# nirS (Nitrite reductase) in Pseudomonas aeruginosa

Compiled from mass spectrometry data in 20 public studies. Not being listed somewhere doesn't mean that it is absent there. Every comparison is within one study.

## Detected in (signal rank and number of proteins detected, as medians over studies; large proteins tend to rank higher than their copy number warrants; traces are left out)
* cultured cells (Pseudomonas aeruginosa with Pseudomonas phage WCHPA-P1) [rank 75 of 3400 (1 study)]
* cultured cells [rank 410 of 2700 (13 studies, middle half 200 to 880)]
* intracellular in epithelial cells (Pseudomonas aeruginosa with Homo sapiens) [rank 800 of 4200 (1 study)]
* cultured cells (Pseudomonas aeruginosa with Pseudomonas phage phiKZ) [rank 800 of 3000 (2 studies, 730 to 870)]
* pellicle biofilm [rank 830 of 1800 (1 study)]

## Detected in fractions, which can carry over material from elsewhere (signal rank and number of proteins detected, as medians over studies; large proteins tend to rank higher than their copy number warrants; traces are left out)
* cultured cells, cell surface [rank 4 of 930 (1 study)]
* cultured cells, extracellular vesicles [rank 310 of 1800 (1 study)]
* cultured cells, soluble fraction [rank 660 of 2200 (1 study)]

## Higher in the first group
* Pseudomonas aeruginosa clinical isolate LESlike1 grown in cation-adjusted Mueller-Hinton broth | hydrogen peroxide (2 h) vs untreated 2 h control | 5.5x (n=4)
* Pseudomonas aeruginosa cultured in LB medium to early stationary phase | oxaborole-resistant mutant 5 vs wild type | 1.6x (n=4)
* Pseudomonas aeruginosa cultured in LB medium to early stationary phase | oxaborole-resistant mutant 7 vs wild type | 1.6x (n=4)

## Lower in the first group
* Pseudomonas aeruginosa clinical isolate LESB58 grown in cation-adjusted Mueller-Hinton broth | carbenicillin (4 h) vs untreated 4 h control | 25x (n=4)
* Pseudomonas aeruginosa UCBPP-PA14 cells in MOPS minimal medium | nutrient-replete growth vs 48 h nitrogen starvation | 89x (n=4)

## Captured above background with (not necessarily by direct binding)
* probe-labelled, biotin-enriched proteins from Pseudomonas aeruginosa PAO1 cells | heme probe IW28 vs DMSO | 20x (n=4)